Title: 3,5-Dihydroxybenzoic acid

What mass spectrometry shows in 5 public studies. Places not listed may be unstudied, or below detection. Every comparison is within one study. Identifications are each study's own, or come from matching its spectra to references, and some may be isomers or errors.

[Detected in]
  urine (Homo sapiens); 2 studies
  feces (Mus musculus); 1 study
  cecal contents (Mus musculus); 1 study
  urine (Rattus norvegicus); 1 study

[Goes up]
  urine of healthy omnivorous adult women; 4-day vegetarian diet vs habitual omnivorous diet: 2.8-fold (n=35)